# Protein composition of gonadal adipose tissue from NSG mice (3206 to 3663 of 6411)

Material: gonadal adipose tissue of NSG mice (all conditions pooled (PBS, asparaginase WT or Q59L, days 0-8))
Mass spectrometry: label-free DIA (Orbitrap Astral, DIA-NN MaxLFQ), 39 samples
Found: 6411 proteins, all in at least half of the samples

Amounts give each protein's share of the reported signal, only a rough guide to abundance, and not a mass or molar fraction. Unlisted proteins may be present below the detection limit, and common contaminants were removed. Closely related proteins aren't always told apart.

Baz1b, Tyrosine-protein kinase BAZ1B — 28 ppm
Gk, Glycerol kinase — 28 ppm
Lmcd1, LIM and cysteine-rich domains protein 1 — 28 ppm
Eef1e1, Eukaryotic translation elongation factor 1 epsilon-1 — 28 ppm
Amacr, Alpha-methylacyl-CoA racemase — 28 ppm
Mapkapk2, MAP kinase-activated protein kinase 2 — 28 ppm
Lonp2, Lon protease homolog 2, peroxisomal — 28 ppm
Dis3l2, DIS3-like exonuclease 2 — 28 ppm
Plcb1, 1-phosphatidylinositol 4,5-bisphosphate phosphodiesterase beta-1 — 28 ppm
Abca1, Phospholipid-transporting ATPase ABCA1 — 28 ppm
Clic5, Chloride intracellular channel protein 5 — 28 ppm
Rnf214, RING finger protein 214 — 28 ppm
Dis3l, DIS3-like exonuclease 1 — 28 ppm
Nudt14, Uridine diphosphate glucose pyrophosphatase NUDT14 — 28 ppm
Sdf2l1, Stromal cell-derived factor 2-like protein 1 — 28 ppm
Ric8a, Chaperone Ric-8A — 28 ppm
Selenoo, Protein adenylyltransferase SelO, mitochondrial — 28 ppm
Itpr1, Inositol 1,4,5-trisphosphate-gated calcium channel ITPR1 — 28 ppm
Wdr11, WD repeat-containing protein 11 — 28 ppm
Fkbp10, Peptidyl-prolyl cis-trans isomerase FKBP10 — 28 ppm
Cpox, Oxygen-dependent coproporphyrinogen-III oxidase, mitochondrial — 28 ppm
Arid2, AT-rich interactive domain-containing protein 2 — 28 ppm
Ppp1r2, Protein phosphatase inhibitor 2 — 28 ppm
Stk38, Serine/threonine-protein kinase 38 — 28 ppm
Cyp27a1, Sterol 26-hydroxylase, mitochondrial — 28 ppm
Gnb5, Guanine nucleotide-binding protein subunit beta-5 — 28 ppm
Cdc34, Ubiquitin-conjugating enzyme E2 R1 — 28 ppm
Prpf4, U4/U6 small nuclear ribonucleoprotein Prp4 — 28 ppm
Elp1, Elongator complex protein 1 — 28 ppm
App, Amyloid-beta precursor protein — 28 ppm
Mpp7, MAGUK p55 subfamily member 7 — 28 ppm
Pdpr, Pyruvate dehydrogenase phosphatase regulatory subunit, mitochondrial — 28 ppm
Nemf, Ribosome quality control complex subunit NEMF — 28 ppm
Dpp8, Dipeptidyl peptidase 8 — 28 ppm
Vps35l, VPS35 endosomal protein-sorting factor-like — 28 ppm
Cldn5, Claudin-5 — 28 ppm
Nedd4l, E3 ubiquitin-protein ligase NEDD4-like — 28 ppm
Scn7a, Sodium channel protein type 7 subunit alpha — 28 ppm
Tdrd7, Tudor domain-containing protein 7 — 28 ppm
Exoc1, Exocyst complex component 1 — 28 ppm
Mrpl41, Large ribosomal subunit protein mL41 — 28 ppm
Tor1a, Torsin-1A — 28 ppm
Polr2a, DNA-directed RNA polymerase II subunit RPB1 — 28 ppm
Emilin2, EMILIN-2 — 28 ppm
Mttp, Microsomal triglyceride transfer protein large subunit — 28 ppm
Dnajc10, DnaJ homolog subfamily C member 10 — 28 ppm
Ctnnbl1, Beta-catenin-like protein 1 — 28 ppm
Mest, Mesoderm-specific transcript protein — 28 ppm
Cant1, Soluble calcium-activated nucleotidase 1 — 28 ppm
Cybb, NADPH oxidase 2 — 28 ppm
Bcar1, Breast cancer anti-estrogen resistance protein 1 — 28 ppm
Clasp2, CLIP-associating protein 2 — 28 ppm
Napepld, N-acyl-phosphatidylethanolamine-hydrolyzing phospholipase D — 28 ppm
Lgalsl, Galectin-related protein — 28 ppm
Mocs2, Molybdopterin synthase catalytic subunit — 28 ppm
Elp3, Elongator complex protein 3 — 28 ppm
Immp2l, Mitochondrial inner membrane protease subunit 2 — 28 ppm
Fam162a, Protein FAM162A — 28 ppm
Lrp5, Low-density lipoprotein receptor-related protein 5 — 28 ppm
Dennd4c, DENN domain-containing protein 4C — 28 ppm
Afg2b, ATPase family gene 2 protein homolog B — 28 ppm
Parvb, Beta-parvin — 28 ppm
Add2, Beta-adducin — 28 ppm
Clec16a, Protein CLEC16A — 28 ppm
Gucy1b1, Guanylate cyclase soluble subunit beta-1 — 28 ppm
Tpk1, Thiamine pyrophosphokinase 1 — 28 ppm
Gadd45gip1, Large ribosomal subunit protein mL64 — 28 ppm
Acvr1c, Activin receptor type-1C — 28 ppm
Ppox, Protoporphyrinogen oxidase — 28 ppm
Tmsb15b1, Thymosin beta — 28 ppm
Hnrnpll, Heterogeneous nuclear ribonucleoprotein L-like — 27 ppm
Rab12, Ras-related protein Rab-12 — 27 ppm
Inppl1, Phosphatidylinositol 3,4,5-trisphosphate 5-phosphatase 2 — 27 ppm
Kank1, KN motif and ankyrin repeat domains 1 — 27 ppm
Ube2j1, Ubiquitin-conjugating enzyme E2 J1 — 27 ppm
Sart1, U4/U6.U5 tri-snRNP-associated protein 1 — 27 ppm
B3glct, Beta-1,3-glucosyltransferase — 27 ppm
Farp1, FERM, ARHGEF and pleckstrin domain-containing protein 1 — 27 ppm
Borcs5, BLOC-1-related complex subunit 5 — 27 ppm
Setd7, Histone-lysine N-methyltransferase SETD7 — 27 ppm
Snrpb, Small nuclear ribonucleoprotein-associated protein B — 27 ppm
Csf1r, Macrophage colony-stimulating factor 1 receptor — 27 ppm
Sepsecs, O-phosphoseryl-tRNA(Sec) selenium transferase — 27 ppm
Irf2bpl, Probable E3 ubiquitin-protein ligase IRF2BPL — 27 ppm
Ube2q1, Ubiquitin-conjugating enzyme E2 Q1 — 27 ppm
Exoc4, Exocyst complex component 4 — 27 ppm
Mrpl19, Large ribosomal subunit protein bL19m — 27 ppm
Psen1, Presenilin-1 — 27 ppm
Pfdn5, Prefoldin subunit 5 — 27 ppm
Naprt, Nicotinate phosphoribosyltransferase — 27 ppm
Exosc9, Exosome complex component RRP45 — 27 ppm
Snrpc, U1 small nuclear ribonucleoprotein C — 27 ppm
Dnaja4, DnaJ homolog subfamily A member 4 — 27 ppm
Ccdc127, Coiled-coil domain-containing protein 127 — 27 ppm
Pycr2, Pyrroline-5-carboxylate reductase 2 — 27 ppm
Sccpdh, Saccharopine dehydrogenase-like oxidoreductase — 27 ppm
Stx5, Syntaxin-5 — 27 ppm
Dtna, Dystrobrevin alpha — 27 ppm
Pkn2, Serine/threonine-protein kinase N2 — 27 ppm
Tbc1d17, TBC1 domain family member 17 — 27 ppm
Mcur1, Mitochondrial calcium uniporter regulator 1 — 27 ppm
Ppp3cb, Serine/threonine-protein phosphatase 2B catalytic subunit beta isoform — 27 ppm
Ctdp1, RNA polymerase II subunit A C-terminal domain phosphatase — 27 ppm
Wdr44, WD repeat-containing protein 44 — 27 ppm
Rnasel, 2-5A-dependent ribonuclease — 27 ppm
Mrpl37, Large ribosomal subunit protein mL37 — 27 ppm
Adpgk, ADP-dependent glucokinase — 27 ppm
Tns3, Tensin-3 — 27 ppm
Accs, 1-aminocyclopropane-1-carboxylate synthase-like protein 1 — 27 ppm
Egln1, Egl nine homolog 1 — 27 ppm
Rgs7, Regulator of G-protein signaling 7 — 27 ppm
Gosr1, Golgi SNAP receptor complex member 1 — 27 ppm
Ckap5, Cytoskeleton-associated protein 5 — 27 ppm
Abhd6, Monoacylglycerol lipase ABHD6 — 27 ppm
Rwdd4, RWD domain-containing protein 4 — 27 ppm
Dip2b, Disco-interacting protein 2 homolog B — 27 ppm
Anks1a, Ankyrin repeat and SAM domain-containing protein 1A — 27 ppm
Syne1, Nesprin-1 — 27 ppm
Mrps34, Small ribosomal subunit protein mS34 — 27 ppm
Ppp1r21, Protein phosphatase 1 regulatory subunit 21 — 27 ppm
Scrn2, Secernin-2 — 27 ppm
Dars2, Aspartate--tRNA ligase, mitochondrial — 27 ppm
Gmpr, GMP reductase 1 — 27 ppm
Smtn, Smoothelin — 27 ppm
Osbpl1a, Oxysterol-binding protein-related protein 1 — 27 ppm
Slc16a7, Monocarboxylate transporter 2 — 27 ppm
Dnm3, Dynamin-3 — 27 ppm
Golga7, Golgin subfamily A member 7 — 27 ppm
Fli1, Friend leukemia integration 1 transcription factor — 27 ppm
Mbd2, Methyl-CpG-binding domain protein 2 — 27 ppm
Cd2bp2, CD2 antigen cytoplasmic tail-binding protein 2 — 27 ppm
Arhgap18, Rho GTPase-activating protein 18 — 27 ppm
Timm10b, Mitochondrial import inner membrane translocase subunit Tim10 B — 27 ppm
Chtop, Chromatin target of PRMT1 protein — 27 ppm
Myo1e, Unconventional myosin-Ie — 27 ppm
Armt1, Damage-control phosphatase ARMT1 — 27 ppm
Tgfbr3, Transforming growth factor beta receptor type 3 — 27 ppm
Alpl, Alkaline phosphatase, tissue-nonspecific isozyme — 27 ppm
Trmt10c, tRNA methyltransferase 10 homolog C — 27 ppm
Ctbs, Di-N-acetylchitobiase — 27 ppm
Rpl11, Large ribosomal subunit protein uL5 — 27 ppm
Mboat7, Membrane-bound acylglycerophosphatidylinositol O-acyltransferase MBOAT7 — 27 ppm
Sil1, Nucleotide exchange factor SIL1 — 27 ppm
Akap8, A-kinase anchor protein 8 — 27 ppm
Gde1, Glycerophosphodiester phosphodiesterase 1 — 27 ppm
Slfn5, Schlafen family member 5 — 27 ppm
Trim16, Tripartite motif-containing protein 16 — 27 ppm
Aamp, Angio-associated migratory cell protein — 27 ppm
Limd1, LIM domain-containing protein 1 — 27 ppm
Ccny, Cyclin-Y — 27 ppm
Tmf1, TATA element modulatory factor — 27 ppm
Ppie, Peptidyl-prolyl cis-trans isomerase E — 27 ppm
Gls, Glutaminase kidney isoform, mitochondrial — 27 ppm
Sdf4, 45 kDa calcium-binding protein — 27 ppm
Pds5b, Sister chromatid cohesion protein PDS5 homolog B — 27 ppm
Pcolce, Procollagen C-endopeptidase enhancer 1 — 27 ppm
Zpr1, Zinc finger protein ZPR1 — 27 ppm
D3Ertd751e, UPF0462 protein C4orf33 homolog — 27 ppm
Zc3h18, Zinc finger CCCH domain-containing protein 18 — 27 ppm
Ubfd1, Ubiquitin domain-containing protein UBFD1 — 26 ppm
Atg5, Autophagy protein 5 — 26 ppm
Arfgap3, ADP-ribosylation factor GTPase-activating protein 3 — 26 ppm
Pdia5, Protein disulfide-isomerase A5 — 26 ppm
Chlsn, Cholesin — 26 ppm
Exosc10, Exosome complex component 10 — 26 ppm
Lemd2, LEM domain-containing protein 2 — 26 ppm
Tax1bp1, Tax1-binding protein 1 homolog — 26 ppm
Q5EBG8, Uncharacterized protein C1orf50 homolog — 26 ppm
Pofut2, GDP-fucose protein O-fucosyltransferase 2 — 26 ppm
Hgsnat, Heparan-alpha-glucosaminide N-acetyltransferase — 26 ppm
Prpf6, Pre-mRNA-processing factor 6 — 26 ppm
Rtn2, Reticulon-2 — 26 ppm
Bcl7c, B-cell CLL/lymphoma 7 protein family member C — 26 ppm
Ampd2, AMP deaminase 2 — 26 ppm
Nbea, Neurobeachin — 26 ppm
Tlcd1, TLC domain-containing protein 1 — 26 ppm
Isy1, Pre-mRNA-splicing factor ISY1 homolog — 26 ppm
Pla2g4a, Cytosolic phospholipase A2 — 26 ppm
Mrpl1, Large ribosomal subunit protein uL1m — 26 ppm
Acsl5, Long-chain-fatty-acid--CoA ligase 5 — 26 ppm
Dennd1a, DENN domain-containing protein 1A — 26 ppm
Galns, N-acetylgalactosamine-6-sulfatase — 26 ppm
Pcna, Proliferating cell nuclear antigen — 26 ppm
Sec24a, Protein transport protein Sec24A — 26 ppm
Nisch, Nischarin — 26 ppm
Galt, Galactose-1-phosphate uridylyltransferase — 26 ppm
Sipa1, Signal-induced proliferation-associated protein 1 — 26 ppm
P2rx4, P2X purinoceptor 4 — 26 ppm
Gbp5, Guanylate-binding protein 5 — 26 ppm
Strn4, Striatin-4 — 26 ppm
Rpp30, Ribonuclease P protein subunit p30 — 26 ppm
Vps37c, Vacuolar protein sorting-associated protein 37C — 26 ppm
Lrrc8a, Volume-regulated anion channel subunit LRRC8A — 26 ppm
Tp53bp1, TP53-binding protein 1 — 26 ppm
Ncbp1, Nuclear cap-binding protein subunit 1 — 26 ppm
Ppm1k, Protein phosphatase Mn(2+)-dependent 1K — 26 ppm
Rhot2, Mitochondrial Rho GTPase 2 — 26 ppm
Slc9a6, Sodium/hydrogen exchanger 6 — 26 ppm
Pitpnm1, Membrane-associated phosphatidylinositol transfer protein 1 — 26 ppm
Map1b, Microtubule-associated protein 1B — 26 ppm
Pdlim2, PDZ and LIM domain protein 2 — 26 ppm
Mvd, Diphosphomevalonate decarboxylase — 26 ppm
Sec24d, SEC24 homolog D, COPII coat complex component — 26 ppm
Tshz1, Teashirt homolog 1 — 26 ppm
Mrpl46, Large ribosomal subunit protein mL46 — 26 ppm
Stx8, Syntaxin-8 — 26 ppm
Snrpb2, U2 small nuclear ribonucleoprotein B'' — 26 ppm
Snx15, Sorting nexin-15 — 26 ppm
Mettl27, Methyltransferase like 27 — 26 ppm
Dhx29, ATP-dependent RNA helicase DHX29 — 26 ppm
Tcof1, Treacle protein — 26 ppm
Rapgef2, Rap guanine nucleotide exchange factor 2 — 26 ppm
Wipi1, WD repeat domain phosphoinositide-interacting protein 1 — 26 ppm
Fmnl1, Formin-like protein 1 — 26 ppm
Nrip2, Nuclear receptor-interacting protein 2 — 26 ppm
Pacs1, Phosphofurin acidic cluster sorting protein 1 — 26 ppm
Vps33a, Vacuolar protein sorting-associated protein 33A — 26 ppm
Smarca4, SWI/SNF-related matrix-associated actin-dependent regulator of chromatin subfamily A member 4 — 26 ppm
Pklr, Pyruvate kinase PKLR — 26 ppm
Abcc1, Multidrug resistance-associated protein 1 — 26 ppm
Txlna, Alpha-taxilin — 26 ppm
Ublcp1, Ubiquitin-like domain-containing CTD phosphatase 1 — 26 ppm
Myom2, Myomesin 2 — 26 ppm
Ubxn1, UBX domain-containing protein 1 — 25 ppm
Rpap3, RNA polymerase II-associated protein 3 — 25 ppm
Ciao2a, Cytosolic iron-sulfur assembly component 2A — 25 ppm
Col4a5 — 25 ppm
Ghr, Growth hormone receptor — 25 ppm
Prpf31, U4/U6 small nuclear ribonucleoprotein Prp31 — 25 ppm
Itga3, Integrin alpha-3 — 25 ppm
Fam91a1, Protein FAM91A1 — 25 ppm
Ube4a, Ubiquitin conjugation factor E4 A — 25 ppm
Nt5e, 5'-nucleotidase — 25 ppm
Nudcd3, NudC domain-containing protein 3 — 25 ppm
Uprt, Uracil phosphoribosyltransferase homolog — 25 ppm
Pkhd1l1, Fibrocystin-L — 25 ppm
Cnpy3, Protein canopy homolog 3 — 25 ppm
Dock1, Dedicator of cytokinesis protein 1 — 25 ppm
Tars2, Threonine--tRNA ligase, mitochondrial — 25 ppm
Tmem175, Endosomal/lysosomal proton channel TMEM175 — 25 ppm
Tbc1d23, TBC1 domain family member 23 — 25 ppm
Lcn2, Neutrophil gelatinase-associated lipocalin — 25 ppm
Gnai1, Guanine nucleotide-binding protein G(i) subunit alpha-1 — 25 ppm
Atp9a, Probable phospholipid-transporting ATPase IIA — 25 ppm
Iqsec1, IQ motif and SEC7 domain-containing protein 1 — 25 ppm
Pm20d1, N-fatty-acyl-amino acid synthase/hydrolase PM20D1 — 25 ppm
Atpaf1, ATP synthase mitochondrial F1 complex assembly factor 1 — 25 ppm
Dpp9, Dipeptidyl peptidase 9 — 25 ppm
Prph, Peripherin — 25 ppm
Znf326, DBIRD complex subunit ZNF326 — 25 ppm
Dctn6, Dynactin subunit 6 — 25 ppm
Cask, Peripheral plasma membrane protein CASK — 25 ppm
Mfn1, Mitofusin-1 — 25 ppm
Enpp3, Ectonucleotide pyrophosphatase/phosphodiesterase family member 3 — 25 ppm
Fam114a1, Protein Noxp20 — 25 ppm
Pgs1, CDP-diacylglycerol--glycerol-3-phosphate 3-phosphatidyltransferase, mitochondrial — 25 ppm
Rab24, Ras-related protein Rab-24 — 25 ppm
Cmtm6, CKLF-like MARVEL transmembrane domain-containing protein 6 — 25 ppm
Fahd1, Oxaloacetate tautomerase FAHD1, mitochondrial — 25 ppm
Ahcyl1, S-adenosylhomocysteine hydrolase-like protein 1 — 25 ppm
Glb1l, Beta-galactosidase-1-like protein — 25 ppm
Q6PIU9, Uncharacterized protein FLJ45252 homolog — 25 ppm
Pten, Phosphatidylinositol 3,4,5-trisphosphate 3-phosphatase and dual-specificity protein phosphatase PTEN — 25 ppm
Stxbp1, Syntaxin-binding protein 1 — 25 ppm
Wdr82, WD repeat-containing protein 82 — 25 ppm
Tacc2, Transforming acidic coiled-coil-containing protein 2 — 25 ppm
Hmgb3, High mobility group protein B3 — 25 ppm
Mtres1, Mitochondrial transcription rescue factor 1 — 25 ppm
Pdxp, Chronophin — 25 ppm
Kpna6, Importin subunit alpha-7 — 25 ppm
Ralbp1, RalA-binding protein 1 — 25 ppm
Bcap29, B-cell receptor-associated protein 29 — 25 ppm
Tyw1, S-adenosyl-L-methionine-dependent tRNA 4-demethylwyosine synthase TYW1 — 25 ppm
Srsf11, Serine and arginine-rich splicing factor 11 — 25 ppm
Mcpt4, Mast cell protease 4 — 25 ppm
Syne2, Nesprin-2 — 25 ppm
Mapk9, Mitogen-activated protein kinase 9 — 25 ppm
Sfxn5, Sideroflexin-5 — 25 ppm
Rmdn2, Regulator of microtubule dynamics protein 2 — 25 ppm
Coq3, Ubiquinone biosynthesis O-methyltransferase, mitochondrial — 25 ppm
Gbf1, Golgi-specific brefeldin A-resistance guanine nucleotide exchange factor 1 — 25 ppm
Uqcc3, Ubiquinol-cytochrome-c reductase complex assembly factor 3 — 25 ppm
Shtn1, Shootin-1 — 25 ppm
Alkbh3, Alpha-ketoglutarate-dependent dioxygenase alkB homolog 3 — 25 ppm
Erbin, Erbin — 25 ppm
Rnaset2a/Rnaset2b, Ribonuclease T2-A — 25 ppm
Dnajc2, DnaJ homolog subfamily C member 2 — 25 ppm
Copz2, Coatomer subunit zeta-2 — 25 ppm
Tssc4, U5 small nuclear ribonucleoprotein TSSC4 — 25 ppm
Snca, Alpha-synuclein — 25 ppm
Ppp2r2d, Serine/threonine-protein phosphatase 2A 55 kDa regulatory subunit B delta isoform — 25 ppm
Taok1, Serine/threonine-protein kinase TAO1 — 25 ppm
Pex16, Peroxisomal membrane protein PEX16 — 25 ppm
Atad2, ATPase family AAA domain-containing protein 2 — 25 ppm
Dnajc7, DnaJ homolog subfamily C member 7 — 25 ppm
Luc7l3, Luc7-like protein 3 — 25 ppm
Dcun1d1, DCN1-like protein 1 — 25 ppm
Tbc1d2b, TBC1 domain family member 2B — 25 ppm
Slain2, SLAIN motif-containing protein 2 — 25 ppm
Trim14, Tripartite motif-containing protein 14 — 25 ppm
Dnmt1, DNA (cytosine-5)-methyltransferase 1 — 25 ppm
Fas, Tumor necrosis factor receptor superfamily member 6 — 25 ppm
Vps13d, Vacuolar protein sorting 13D — 25 ppm
Optn, Optineurin — 25 ppm
Smarcb1, SWI/SNF-related matrix-associated actin-dependent regulator of chromatin subfamily B member 1 — 24 ppm
Hbs1l, HBS1-like protein — 24 ppm
Stat6, Signal transducer and transcription activator 6 — 24 ppm
Xrcc1, DNA repair protein XRCC1 — 24 ppm
Pum1, Pumilio homolog 1 — 24 ppm
Lifr, Leukemia inhibitory factor receptor — 24 ppm
Reps1, RalBP1-associated Eps domain-containing protein 1 — 24 ppm
Acsl3, Fatty acid CoA ligase Acsl3 — 24 ppm
Hsdl1, Inactive hydroxysteroid dehydrogenase-like protein 1 — 24 ppm
Atxn2, Ataxin-2 — 24 ppm
Rif1, Telomere-associated protein RIF1 — 24 ppm
Nav1, Neuron navigator 1 — 24 ppm
Zmpste24, CAAX prenyl protease 1 homolog — 24 ppm
Gfm2, Ribosome-releasing factor 2, mitochondrial — 24 ppm
Slc12a4, Solute carrier family 12 member 4 — 24 ppm
Mfap1a/Mfap1b, Microfibrillar-associated protein 1A — 24 ppm
Larp4b, La-related protein 4B — 24 ppm
Nup133, Nuclear pore complex protein Nup133 — 24 ppm
Mettl9, Protein-L-histidine N-pros-methyltransferase — 24 ppm
Ptpn23, Tyrosine-protein phosphatase non-receptor type 23 — 24 ppm
Cct6b, T-complex protein 1 subunit zeta-2 — 24 ppm
Maea, E3 ubiquitin-protein transferase MAEA — 24 ppm
Cdc5l, Cell division cycle 5-like protein — 24 ppm
Kif2a, Kinesin-like protein KIF2A — 24 ppm
Nubp2, Cytosolic Fe-S cluster assembly factor NUBP2 — 24 ppm
Cd82, CD82 antigen — 24 ppm
Psmg2, Proteasome assembly chaperone 2 — 24 ppm
Sf1, Splicing factor 1 — 24 ppm
Exoc8, Exocyst complex component 8 — 24 ppm
Bag2, BAG family molecular chaperone regulator 2 — 24 ppm
Prpf3, U4/U6 small nuclear ribonucleoprotein Prp3 — 24 ppm
Srpk2, SRSF protein kinase 2 — 24 ppm
Cd14, Monocyte differentiation antigen CD14 — 24 ppm
Safb2, Scaffold attachment factor B2 — 24 ppm
Abhd4, (Lyso)-N-acylphosphatidylethanolamine lipase — 24 ppm
Ngly1, Peptide-N(4)-(N-acetyl-beta-glucosaminyl)asparagine amidase — 24 ppm
Far1, Fatty acyl-CoA reductase 1 — 24 ppm
Lrrc1, Leucine-rich repeat-containing protein 1 — 24 ppm
Pdcd4, Programmed cell death protein 4 — 24 ppm
Carm1, Histone-arginine methyltransferase CARM1 — 24 ppm
Clip2, CAP-Gly domain-containing linker protein 2 — 24 ppm
Zyg11b, Protein zyg-11 homolog B — 24 ppm
Fgl2, Fibroleukin — 24 ppm
Mrpl27, Large ribosomal subunit protein bL27m — 24 ppm
Sbf1, Myotubularin-related protein 5 — 24 ppm
Mrps9, Small ribosomal subunit protein uS9m — 24 ppm
Wdr6, tRNA (34-2'-O)-methyltransferase regulator WDR6 — 24 ppm
Wbp11, WW domain-binding protein 11 — 24 ppm
Ptprf, Receptor-type tyrosine-protein phosphatase F — 24 ppm
Slc25a51, Mitochondrial nicotinamide adenine dinucleotide transporter SLC25A51 — 24 ppm
Pla2g6, 85/88 kDa calcium-independent phospholipase A2 — 24 ppm
Tubgcp6, Gamma-tubulin complex component 6 — 24 ppm
Osbpl8, Oxysterol-binding protein-related protein 8 — 24 ppm
Rimoc1, RAB7A-interacting MON1-CCZ1 complex subunit 1 — 24 ppm
Crtap, Cartilage-associated protein — 24 ppm
Armh3, Armadillo-like helical domain-containing protein 3 — 24 ppm
Sytl4, Synaptotagmin-like protein 4 — 24 ppm
Ipo9, Importin-9 — 24 ppm
Sirt5, NAD-dependent protein deacylase sirtuin-5, mitochondrial — 24 ppm
Ptk2b, Protein-tyrosine kinase 2-beta — 24 ppm
Mpdz, Multiple PDZ domain protein — 24 ppm
Tnfaip2, Tumor necrosis factor alpha-induced protein 2 — 24 ppm
Sec61g, Protein transport protein Sec61 subunit gamma — 24 ppm
Rps6kb1, Ribosomal protein S6 kinase beta-1 — 24 ppm
Trim32, E3 ubiquitin-protein ligase TRIM32 — 24 ppm
Mrpl53, Large ribosomal subunit protein mL53 — 24 ppm
Tm9sf3, Transmembrane 9 superfamily member 3 — 24 ppm
Slc38a10, Solute carrier family 38 member 10 — 24 ppm
Nfix, Nuclear factor 1 X-type — 24 ppm
Mrps2, Small ribosomal subunit protein uS2m — 24 ppm
Tor2a, Torsin-2A — 24 ppm
Vps52, Vacuolar protein sorting-associated protein 52 homolog — 24 ppm
Mrps17, Small ribosomal subunit protein uS17m — 24 ppm
Cpd, Carboxypeptidase D — 24 ppm
Commd10, COMM domain-containing protein 10 — 24 ppm
Vps4a, Vacuolar protein sorting-associated protein 4A — 24 ppm
Rcbtb2, RCC1 and BTB domain-containing protein 2 — 24 ppm
Tle3, Transducin-like enhancer protein 3 — 24 ppm
Bod1l, Biorientation of chromosomes in cell division protein 1-like 1 — 24 ppm
Ifi202, Interferon-activable protein 202 — 23 ppm
Heph, Hephaestin — 23 ppm
Pcnt, Pericentrin — 23 ppm
Bloc1s1, Biogenesis of lysosome-related organelles complex 1 subunit 1 — 23 ppm
Stk39, STE20/SPS1-related proline-alanine-rich protein kinase — 23 ppm
Ttc9b, Tetratricopeptide repeat protein 9B — 23 ppm
Vps13a, Intermembrane lipid transfer protein VPS13A — 23 ppm
Ovca2, Esterase OVCA2 — 23 ppm
Gab1, GRB2-associated-binding protein 1 — 23 ppm
Sdsl, Serine dehydratase-like — 23 ppm
Hpgds, Hematopoietic prostaglandin D synthase — 23 ppm
Rarres2, Retinoic acid receptor responder protein 2 — 23 ppm
Ifi47, GTP-binding protein — 23 ppm
Trir, Telomerase RNA component interacting RNase — 23 ppm
Magt1, Dolichyl-diphosphooligosaccharide--protein glycosyltransferase subunit MAGT1 — 23 ppm
Raph1, Ras association (RalGDS/AF-6) and pleckstrin homology domains 1 — 23 ppm
Cog2, Conserved oligomeric Golgi complex subunit 2 — 23 ppm
Gtpbp4, GTP-binding protein 4 — 23 ppm
Katnb1, Katanin p80 WD40 repeat-containing subunit B1 — 23 ppm
Rab4a, Ras-related protein Rab-4A — 23 ppm
Elmo1, Engulfment and cell motility protein 1 — 23 ppm
Dlc1, Rho GTPase-activating protein 7 — 23 ppm
Myo5a, Unconventional myosin-Va — 23 ppm
Strn3, Striatin-3 — 23 ppm
Apob, Apolipoprotein B-100 — 23 ppm
Ppp2r5b, Serine/threonine-protein phosphatase 2A 56 kDa regulatory subunit beta isoform — 23 ppm
Gbp6, Guanylate-binding protein 6 — 23 ppm
Tfrc, Transferrin receptor protein 1 — 23 ppm
C5ar1, C5a anaphylatoxin chemotactic receptor 1 — 23 ppm
Akr1c19, Aldo-keto reductase family 1, member C19 — 23 ppm
Nudt16l1, Tudor-interacting repair regulator protein — 23 ppm
Dab2ip, Disabled homolog 2-interacting protein — 23 ppm
Mtnd5, NADH-ubiquinone oxidoreductase chain 5 — 23 ppm
Pwp1, Periodic tryptophan protein 1 homolog — 23 ppm
Gtf3c4, General transcription factor 3C polypeptide 4 — 23 ppm
Polr2m, DNA-directed RNA polymerase II subunit GRINL1A — 23 ppm
Fip1l1, Pre-mRNA 3'-end-processing factor FIP1 — 23 ppm
Cog4, Conserved oligomeric Golgi complex subunit 4 — 23 ppm
Tmed3, Transmembrane emp24 domain-containing protein 3 — 23 ppm
Mcrip1, Mapk-regulated corepressor-interacting protein 1 — 23 ppm
Yif1b, Protein YIF1B — 23 ppm
Srpra, Signal recognition particle receptor subunit alpha — 23 ppm
Akt1, RAC-alpha serine/threonine-protein kinase — 23 ppm
Appl2, DCC-interacting protein 13-beta — 23 ppm
Thoc3, THO complex subunit 3 — 23 ppm
Zc3h15, Zinc finger CCCH domain-containing protein 15 — 23 ppm
Tnpo3, Transportin-3 — 23 ppm
Ubac2, Ubiquitin-associated domain-containing protein 2 — 23 ppm
Mfsd8, Major facilitator superfamily domain-containing protein 8 — 23 ppm
Exosc8, Exosome complex component RRP43 — 23 ppm
Nrm, Nurim — 23 ppm
Nf1, Neurofibromin — 23 ppm
Ptpre, Receptor-type tyrosine-protein phosphatase epsilon — 23 ppm
Dsp, Desmoplakin — 23 ppm
Nasp, Nuclear autoantigenic sperm protein — 23 ppm
Rptor, Regulatory-associated protein of mTOR — 23 ppm
Cstf1, Cleavage stimulation factor subunit 1 — 23 ppm
Map3k20, Mitogen-activated protein kinase kinase kinase 20 — 23 ppm
Txlng, Gamma-taxilin — 23 ppm
Naa25, N-alpha-acetyltransferase 25, NatB auxiliary subunit — 23 ppm
Gigyf2, GRB10-interacting GYF protein 2 — 23 ppm
Lrrfip2, Leucine-rich repeat flightless-interacting protein 2 — 23 ppm
Dnajc15, DnaJ homolog subfamily C member 15 — 23 ppm
Sfrp1, Secreted frizzled-related protein 1 — 23 ppm
Pex1, Peroxisomal ATPase PEX1 — 23 ppm
Fam120c, Constitutive coactivator of PPAR-gamma-like protein 2 — 23 ppm
Hgh1, Protein HGH1 homolog — 23 ppm
Snap47, Synaptosomal-associated protein 47 — 23 ppm
Ube2e2, Ubiquitin-conjugating enzyme E2 E2 — 23 ppm
Llgl1, Lethal(2) giant larvae protein homolog 1 — 23 ppm
Cxadr, Coxsackievirus and adenovirus receptor homolog — 23 ppm
Pomp, Proteasome maturation protein — 23 ppm
Ppp1r8, Nuclear inhibitor of protein phosphatase 1 — 23 ppm
Golga5, Golgin subfamily A member 5 — 23 ppm
Gatm, Glycine amidinotransferase, mitochondrial — 23 ppm